A0A287W654, Uncharacterized protein in Hordeum vulgare

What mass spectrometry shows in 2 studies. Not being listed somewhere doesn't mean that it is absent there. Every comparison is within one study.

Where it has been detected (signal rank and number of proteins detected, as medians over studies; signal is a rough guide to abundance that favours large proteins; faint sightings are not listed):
- root tip  #800 of 3900 (1 study)
- root  #1000 of 1900 (1 study)

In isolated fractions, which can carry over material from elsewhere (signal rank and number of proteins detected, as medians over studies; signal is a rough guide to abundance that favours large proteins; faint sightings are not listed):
- root tip, chromosome-depleted fraction  #1000 of 4200 (1 study)
- root tip, chromosomes  #1000 of 3400 (1 study)